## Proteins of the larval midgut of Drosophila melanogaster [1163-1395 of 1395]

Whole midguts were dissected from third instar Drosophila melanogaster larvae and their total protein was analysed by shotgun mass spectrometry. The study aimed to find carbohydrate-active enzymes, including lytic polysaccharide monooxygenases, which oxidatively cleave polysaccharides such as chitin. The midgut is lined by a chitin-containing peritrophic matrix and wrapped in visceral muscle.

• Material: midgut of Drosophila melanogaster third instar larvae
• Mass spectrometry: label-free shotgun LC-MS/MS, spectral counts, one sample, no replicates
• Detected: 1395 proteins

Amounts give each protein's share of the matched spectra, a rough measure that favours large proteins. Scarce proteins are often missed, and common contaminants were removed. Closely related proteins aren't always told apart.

rank,gene_name,protein_id,protein,share (%)
1163,Sucb,Q9V470,Succinate--CoA ligase,0.022
1164,RpL31,Q9V597,Large ribosomal subunit protein eL31,0.022
1165,Chchd3,Q9VA18,Lethal (3) 03670,0.022
1166,Dmel\CG4377,Q9W2C4,GH06474p,0.016
1167,Nsun2,Q9W4M9,tRNA (cytosine(34)-C(5))-methyltransferase,0.016
1168,CG2004,Q9W3C3,"CG2004, isoform A",0.016
1169,Crag,Q9W3D3,DENN domain-containing protein Crag,0.016
1170,schlank,Q9W423,LD18904p,0.016
1171,Mipp2,Q9W438,Multiple inositol polyphosphate phosphatase 1,0.016
1172,Dmel\CG15784,Q9W4C1,IP13321p,0.016
1173,Mybbp1A,Q9W5E4,Myb-binding protein 1A,0.016
1174,Csat,Q9W4W6,CMP-sialic acid/UDP-galactose transporter,0.016
1175,Zw10,Q9W4X9,Centromere/kinetochore protein zw10,0.016
1176,Rbcn-3B,Q9W543,"Rabconnectin-3B, isoform A",0.016
1177,CG17571,Q9W5U8,"Uncharacterized protein, isoform A",0.016
1178,Stam,Q9XTL2,Jak pathway signal transduction adaptor molecule,0.016
1179,Pde1c,X2BZJ7,Phosphodiesterase,0.016
1180,G6pd,P12646,Glucose-6-phosphate 1-dehydrogenase,0.016
1181,eIF1,Q9VZS3,Eukaryotic translation initiation factor eIF1,0.016
1182,Dmel\CG13907,Q9W0L6,GH22266p,0.016
1183,Cyp311a1,Q9VYQ7,Probable cytochrome P450 311a1,0.016
1184,Pgls,Q9VZ64,Probable 6-phosphogluconolactonase,0.016
1185,Vps29,Q9VPX5,Vacuolar protein sorting-associated protein 29,0.016
1186,AspRS-m,Q9VJH2,"Aspartyl-tRNA synthetase, mitochondrial, isoform A",0.016
1187,CG9934,Q9VK44,"CG9934, isoform A",0.016
1188,Oatp33Eb,Q9VK82,Organic anion transporting polypeptide 33Eb,0.016
1189,Oatp33Ea,Q9VK84,Solute carrier organic anion transporter family member,0.016
1190,CG6230-RA,Q9VKJ6,Cation-transporting ATPase,0.016
1191,CG4968,Q9VL00,Ubiquitin thioesterase otubain-like,0.016
1192,nmd,Q9VL02,GH08677p,0.016
1193,CG4658,Q9VL57,"CG4658, isoform A",0.016
1194,CG4594,Q9VL67,"CG4594, isoform A",0.016
1195,Peritrophin-15a,Q9VLL8,Peritrophin-15a,0.016
1196,wol,Q9VLQ1,Dolichyl-phosphate beta-glucosyltransferase,0.016
1197,Scox,Q9VMX4,AT19154p,0.016
1198,eIF3f1,Q9VN50,Eukaryotic translation initiation factor 3 subunit F-1,0.016
1199,P5CDh1,Q9VNX4,"Delta-1-Pyrroline-5-carboxylate dehydrogenase 1, isoform A",0.016
1200,Dmel\CG31937,Q9VQ39,IP05441p,0.016
1201,CG42249,Q9VZ32,apyrase,0.016
1202,Arpc5,Q9VQD8,Actin-related protein 2/3 complex subunit 5,0.016
1203,BcDNA:AT29938,Q9VRR3,"Uncharacterized protein, isoform A",0.016
1204,ND-13B,Q9VTB4,NADH dehydrogenase (Ubiquinone) 13 kDa B subunit,0.016
1205,AdenoK,Q9VU38,"Adenosine kinase, isoform B",0.016
1206,AGO2,Q9VUQ5,Protein argonaute-2,0.016
1207,Dmel\CG13075,Q9VUX8,IP10546p,0.016
1208,Pgm1,Q9VUY9,Phosphoglucomutase 1,0.016
1209,zetaCOP,Q9VV89,"Coat protein (Coatomer) zeta, isoform A",0.016
1210,Mtx2,Q9VW58,LD33138p,0.016
1211,parvin,Q9VWD0,GH23568p,0.016
1212,Arpc3B,Q9VX82,Actin-related protein 2/3 complex subunit 3,0.016
1213,rngo,Q9VXF9,AT13091p,0.016
1214,Dmel\CG1824,Q9VYL5,Mitochondrial potassium channel ATP-binding subunit,0.016
1215,Dmel\CG15739,Q9VYT0,RE04130p,0.016
1216,LeuRS,Q9VQR8,leucine--tRNA ligase,0.016
1217,Npc2g,Q9VA42,"Niemann-Pick type C-2g, isoform A",0.016
1218,Act42A,P02572,Actin-42A,0.016
1219,Dmel\CG32069,Q9VTE1,Immediate early response 3-interacting protein 1,0.016
1220,ifc,Q94515,Sphingolipid delta(4)-desaturase DES1,0.016
1221,fwe,Q95T12,Calcium channel flower,0.016
1222,Cyp4p2,Q9V557,Probable cytochrome P450 4p2,0.016
1223,RagA-B,Q9VHJ4,GH04846p,0.016
1224,Ctl2,Q9VAP3,Choline transporter-like 2,0.016
1225,Dmel\CG10184,Q9VCK6,LD34157p,0.016
1226,CG3301,Q9VDC0,"CG3301, isoform A",0.016
1227,Tango9,Q9VGF5,LP09696p,0.016
1228,Dad1,Q9VLM5,Dolichyl-diphosphooligosaccharide--protein glycosyltransferase subunit DAD1,0.016
1229,Dmel\CG13255,Q9VPA4,MIP08452p,0.016
1230,CG3652,Q9VQZ0,Protein YIPF,0.016
1231,mRpL20,Q9VU36,Large ribosomal subunit protein bL20m,0.016
1232,ScpX,Q9VJ43,Sterol carrier protein 2,0.016
1233,Syx13,Q9VU45,LD27581p,0.016
1234,Dmel\CG4653,Q9VXC6,trypsin,0.016
1235,Scamp,Q9VXV6,Secretory carrier-associated membrane protein,0.016
1236,ND-B12,Q9W2E8,"NADH dehydrogenase (Ubiquinone) B12 subunit, isoform A",0.016
1237,BcDNA:GH18955,Q9W310,GH18955p,0.016
1238,l(1)G0320,Q9W335,Translocon-associated protein subunit alpha,0.016
1239,Dmel\CG2233,Q9W3L4,GH20802p,0.016
1240,NAAT1,Q9W4C5,Sodium-dependent nutrient amino acid transporter 1,0.016
1241,ox,Q9XY35,Cytochrome b-c1 complex subunit 9,0.016
1242,Aprt,X2J8L3,"Adenine phosphoribosyltransferase, isoform C",0.016
1243,Fas2,X2JAF4,"Fasciclin 2, isoform G",0.016
1244,BcDNA:RE57454,Q8MT42,GEO12560p1,0.016
1245,CG30392,Q8MLW4,"Uncharacterized protein, isoform A",0.016
1246,TwdlX,Q8IR11,IP11207p,0.016
1247,CG7997,Q7K127,"CG7997, isoform A",0.016
1248,Cyp12a5,Q9VE01,"Probable cytochrome P450 12a5, mitochondrial",0.016
1249,Myo28B1,Q8IPH6,FI20293p1,0.016
1250,lig,A0A0B4K6T1,"Lingerer, isoform I",0.016
1251,Glycogenin,A0A0B4K7X5,"Glycogenin, isoform D",0.016
1252,asrij,A0A0B4KF31,"Asrij, isoform B",0.016
1253,Mpc1,A0A0B4KHD3,Mitochondrial pyruvate carrier,0.016
1254,Rab32,A0A0B4LEY0,"Rab32, isoform H",0.016
1255,Mlp60A,A0A0B4LGF8,"Muscle LIM protein at 60A, isoform F",0.016
1256,emp,A0A0B4LGP3,"Epithelial membrane protein, isoform E",0.016
1257,Irk2,A0A0B4LHI9,"Inwardly rectifying potassium channel 2, isoform D",0.016
1258,MRP,A0A0S0WIA2,"Multidrug-Resistance like protein 1, isoform R",0.016
1259,Dmel\CG13324,A1Z979,Salivary secreted peptide,0.016
1260,CG8331,A1Z9M2,Receptor expression-enhancing protein,0.016
1261,ArfGAP3,A8JNX0,"ADP-ribosylation factor GTPase activating protein 3, isoform H",0.016
1262,SelR,D3DMP0,Peptide-methionine (R)-S-oxide reductase,0.016
1263,Dmel\CG5021,E1JI84,Golgi apparatus membrane protein TVP23 homolog,0.016
1264,Cbp80,E2QD75,"Cap binding protein 80, isoform B",0.016
1265,Flo2,F2FB46,"Flotillin 2, isoform K",0.016
1266,Sgs3,P02840,Salivary glue protein Sgs-3,0.016
1267,Ote,P20240,Otefin,0.016
1268,eIF2beta,P41375,Eukaryotic translation initiation factor 2 subunit 2,0.016
1269,mtSSB,P54622,"Single-stranded DNA-binding protein, mitochondrial",0.016
1270,UQCR-6.4,Q500Y7,GEO11443p1,0.016
1271,CG11740,Q9VHQ4,RE08932p,0.016
1272,CG1598,Q7JWD3,ATPase ASNA1 homolog,0.016
1273,CG8417,Q9VH77,Mannose-6-phosphate isomerase,0.016
1274,Ndg,A1Z877,Nidogen,0.016
1275,Ptcd3,A1Z9A8,Small ribosomal subunit protein mS39,0.016
1276,GstE6,A1ZB71,Glutathione S transferase E6,0.016
1277,CG30122,A1ZBB4,"Uncharacterized protein, isoform B",0.016
1278,Dmel\CG16898,A1ZBR1,FI06026p,0.016
1279,Gclc,A4V448,"Glutamate-cysteine ligase catalytic subunit, isoform B",0.016
1280,UQCR-11,A8Y535,Cytochrome b-c1 complex subunit 6,0.016
1281,RhoGAP1A,C1C560,MIP02960p,0.016
1282,RpL28,D1Z3A1,Large ribosomal subunit protein eL28,0.016
1283,for,E1JHR9,"Foraging, isoform K",0.016
1284,Ugp,E1JI91,UTP--glucose-1-phosphate uridylyltransferase,0.016
1285,dlg1,E1JJH5,"Discs large 1, isoform M",0.016
1286,GstT3,E1JJS1,"Glutathione S transferase T3, isoform B",0.016
1287,CG2982,E2QD64,"CG2982, isoform B",0.016
1288,CG34417,E2QD99,"Uncharacterized protein, isoform I",0.016
1289,Eps-15,E3CTP7,"Epidermal growth factor receptor pathway substrate clone 15, isoform D",0.016
1290,CG1354-RA,E6PBV6,Obg-like ATPase 1,0.016
1291,ade5,F0JAN1,"Ade5, isoform B",0.016
1292,Wbp2,F0JAQ9,MIP27169p,0.016
1293,ck,G7H829,Myosin-VIIa,0.016
1294,Sclp,H0RNK3,FI16115p1,0.016
1295,Pka-R1,H1UUF3,FI18174p1,0.016
1296,Sh3beta,M9MRQ6,"Sh3beta, isoform E",0.016
1297,dpy,M9NCR4,"Dumpy, isoform J",0.016
1298,dia,M9NCZ5,"Diaphanous, isoform D",0.016
1299,CalpB,M9NE73,"Calpain-B, isoform B",0.016
1300,Lam,M9NE89,"Lamin, isoform B",0.016
1301,Atg18a,M9PER1,"Autophagy-related 18a, isoform E",0.016
1302,Dmel\CG8778,A1Z934,SD19268p,0.016
1303,didum,A1Z6Z8,"Dilute class unconventional myosin, isoform C",0.016
1304,RpS26,M9PG47,40S ribosomal protein S26,0.016
1305,Spn42Dc,A1Z6R4,"Serpin 42Dc, isoform A",0.016
1306,Mpcp1,Q7JUS9,"Phosphate carrier protein, mitochondrial",0.016
1307,Galphas,A0A0B4LGI1,Guanine nucleotide-binding protein G(s) subunit alpha,0.016
1308,Rab10,O15971,LD39986p,0.016
1309,Galphao,P16378,G protein alpha o subunit,0.016
1310,Cyp6a9,Q27594,Cytochrome P450 6a9,0.016
1311,aPKC,A0A0B4JD26,"Atypical protein kinase C, isoform I",0.016
1312,l(2)01289,A0A0B4K7H1,"Lethal (2) 01289, isoform M",0.016
1313,CG5550,A0A0B4K7T3,"CG5550, isoform B",0.016
1314,Pdk,A0A0B4K7V5,"Pyruvate dehydrogenase kinase, isoform C",0.016
1315,RanBPM,A0A0B4K851,"Ran-binding protein M, isoform E",0.016
1316,LRR,A0A0B4KEE7,"Leucine-rich repeat, isoform F",0.016
1317,row,A0A0B4KER0,"Relative of woc, isoform C",0.016
1318,Amph,A0A0B4KEW6,"Amphiphysin, isoform B",0.016
1319,CD98hc,A0A0B4KFA6,"CD98 heavy chain, isoform D",0.016
1320,CG7381,A0A0B4KFS1,"CG7381, isoform F",0.016
1321,CtBP,A0A0B4KFT4,"C-terminal binding protein, isoform J",0.016
1322,CG9399,A0A0B4KFZ7,Mitochondrial pyruvate carrier,0.016
1323,CG15099,A0A0B4KG81,"Uncharacterized protein, isoform B",0.016
1324,CG5555,A0A0B4KHR2,"CG5555, isoform B",0.016
1325,CG11790,A0A0B4KHU4,"Uncharacterized protein, isoform C",0.016
1326,Map205,A0A0B4KI71,"Microtubule-associated protein 205, isoform C",0.016
1327,casp,A0A0B4LFH2,"Caspar, isoform C",0.016
1328,tws,A0A0B4LGZ3,Serine/threonine-protein phosphatase 2A 55 kDa regulatory subunit B,0.016
1329,CG45076,A0A0B4LGZ7,"Uncharacterized protein, isoform H",0.016
1330,Cdep,A0A0C4DHA1,"Chondrocyte-derived ezrin-like domain containing protein ortholog, isoform F",0.016
1331,flfl,A0A0C4DHE6,"Falafel, isoform E",0.016
1332,Itgbn,A0A0S0WGT1,Integrin beta,0.016
1333,CG1718,M9PFD0,"CG1718, isoform C",0.016
1334,Dmel\CG10660,M9PI40,"Uncharacterized protein, isoform B",0.016
1335,Ak3,Q9VGU6,"GTP:AMP phosphotransferase, mitochondrial",0.016
1336,Rtn4ip1,Q8IPZ3,"NAD(P)H oxidoreductase RTN4IP1, mitochondrial",0.016
1337,mRpS2,Q8MSS7,Mitochondrial ribosomal protein S2,0.016
1338,Pex11c,Q8MZ03,"Peroxin 11c, isoform A",0.016
1339,CG32500,Q8SY96,"NFU1 iron-sulfur cluster scaffold homolog, mitochondrial",0.016
1340,Clect27,Q8SZK9,"C-type lectin 27kD, isoform A",0.016
1341,Dmel\CG1635,Q95TK5,LD44914p,0.016
1342,Hrs,Q960X8,Hepatocyte growth factor-regulated tyrosine kinase substrate,0.016
1343,chb,Q9NBD7,CLIP-associating protein,0.016
1344,eIF3h,Q9U9Q4,Eukaryotic translation initiation factor 3 subunit H,0.016
1345,CG11378-RA,Q9V3I0,EG:BACR42I17.2 protein,0.016
1346,EndoGI,Q9V3V9,"Endonuclease G inhibitor, isoform A",0.016
1347,Inx7,Q9V3W6,Innexin inx7,0.016
1348,ics,Q9V428,"Icarus, isoform A",0.016
1349,Cyp6a13,Q9V4U9,Probable cytochrome P450 6a13,0.016
1350,CG1416,Q9V9Q4,"CG1416, isoform A",0.016
1351,BcDNA:RE47447,Q9VAK3,RE47447p,0.016
1352,Psat,Q9VAN0,Phosphoserine aminotransferase,0.016
1353,mfrn,Q9VAY3,Mitoferrin,0.016
1354,tobi,Q9VBR6,RE74917p,0.016
1355,meigo,Q9VDD7,Solute carrier family 35 member B1 homolog,0.016
1356,CG10827,Q9VDG4,Alkaline phosphatase,0.016
1357,Dmel\CG17272,Q9VDI3,Myosin-2 essential light chain,0.016
1358,Srp72,Q9VDK7,Signal recognition particle subunit SRP72,0.016
1359,Dmel\CG12321,Q9VEC2,Proteasome assembly chaperone 2,0.016
1360,glob1,Q9VF15,GEO09476p1,0.016
1361,CG12279,Q9VG33,Sulfurtransferase,0.016
1362,Srlp,Q9VG69,LP03547p,0.016
1363,Ipo9,Q9VGP4,Importin-9,0.016
1364,CG30041;CG30043,Q8MKL0,FXNA-like protease,0.016
1365,CG34126,Q8IPL3,"Uncharacterized protein, isoform B",0.016
1366,Dmel\CG18135,M9PI96,"Uncharacterized protein, isoform E",0.016
1367,alph,Q8IMK7,"Alphabet, isoform B",0.016
1368,Tsp2A,O46101,Tetraspanin-2A,0.016
1369,Mkk4,O61444,"MAP kinase kinase 4, isoform A",0.016
1370,Nmt,O61613,Glycylpeptide N-tetradecanoyltransferase,0.016
1371,rush,O76902,Pleckstrin homology domain-containing family F member 1 homolog,0.016
1372,SkpA,O77430,GEO01111p1,0.016
1373,Pka-C1,P12370,cAMP-dependent protein kinase catalytic subunit 1,0.016
1374,Galphaq,P23625,G protein alpha q subunit,0.016
1375,Dhod,P32748,"Dihydroorotate dehydrogenase (quinone), mitochondrial",0.016
1376,La,P40796,La protein homolog,0.016
1377,Letm1,P91927,Mitochondrial proton/calcium exchanger protein,0.016
1378,Dmel\CG30047,Q058X1,FXNA-like protease,0.016
1379,eIF2Bdelta,Q0E8X6,"eIF2B-delta, isoform B",0.016
1380,Drat,Q0E9G4,CG1600-PA,0.016
1381,alphaSnap,Q23983,Alpha-soluble NSF attachment protein,0.016
1382,Cul1,Q24311,Cullin homolog 1,0.016
1383,Dmel\CG33966,Q2MGL8,CRAL-TRIO domain-containing protein,0.016
1384,Pax,Q2PDT4,"Paxillin, isoform F",0.016
1385,Dmel\CG34026,Q2PE22,GEO11136p1,0.016
1386,Egm,Q5U117,"Complex I assembly factor Egm, mitochondrial",0.016
1387,Pgant6,Q6WV16,N-acetylgalactosaminyltransferase 6,0.016
1388,CG5819,Q7JWP9,"CG5819, isoform A",0.016
1389,Dmel\CG17292,Q7K3Z8,GH01208p,0.016
1390,Hmgs,Q7K4Q9,"HMG coenzyme A synthase, isoform A",0.016
1391,Desat1,Q7K4Y0,"Desaturase 1, isoform A",0.016
1392,Sara,Q7K9H6,Zinc finger FYVE domain-containing protein,0.016
1393,CysRS,Q7KN90,"Cysteine--tRNA ligase, cytoplasmic",0.016
1394,Stim,Q7KUZ1,FI18406p1,0.016
1395,RpL37A,M9MRF2,GEO09637p1,0.016